Lck-interacting transmembrane adapter 1 (Lime1), Mus musculus [Q9EQR5]

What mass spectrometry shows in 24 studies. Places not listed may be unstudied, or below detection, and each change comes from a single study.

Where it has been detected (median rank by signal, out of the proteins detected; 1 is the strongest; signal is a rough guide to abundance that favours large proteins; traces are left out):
- γδT17 cells	rank 1500 of 6100 (1 study)
- cytotoxic T cells	rank 2500 of 6600 (5 studies, 1900 to 3500)
- CD8+ T cells	rank 3600 of 6600 (9 studies, middle half 2200 to 4000)
- naive CD4+ T cells	rank 3100 of 4500 (1 study)
- CD4+ T cells	rank 3900 of 7100 (3 studies, 1300 to 4300)
- Th2 cells	rank 4200 of 7100 (1 study)
- T cells	rank 5000 of 7400 (1 study)

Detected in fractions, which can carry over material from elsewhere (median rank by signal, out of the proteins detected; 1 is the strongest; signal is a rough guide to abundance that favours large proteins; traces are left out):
- cytotoxic T cells, extracellular vesicles	rank 370 of 1500 (1 study)
- T-cell blasts, exosomes	rank 840 of 3500 (1 study)
- T-cell blasts, T-cell immunological synaptosomes	rank 980 of 3300 (1 study)

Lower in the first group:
- primary CD4+ T cells from mice transduced with an empty vector | CD3/CD28 activation for 24 h vs non-stimulated, empty vector | 1.6-fold (n=4)
- CD8+ T cells from wild-type mice | CD3/CD28 stimulation for 48 h vs not stimulated, Foxk1 knockout | 1.8-fold (n=4)

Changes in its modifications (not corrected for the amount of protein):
- Y137 phosphorylation (Q9EQR5): short-term expanded primary CD4+ T cells from mouse lymph nodes and spleen | TCR stimulation (120 s) vs unstimulated | 2.1-fold higher (n=3)
- Y175 phosphorylation (Q9EQR5): short-term expanded primary CD4+ T cells from mouse lymph nodes and spleen | TCR stimulation (120 s) vs unstimulated | 2-fold higher (n=3)
- Y207 phosphorylation (Q9EQR5): short-term expanded primary CD4+ T cells from mouse lymph nodes and spleen | TCR stimulation (120 s) vs unstimulated | 1.7-fold higher (n=3)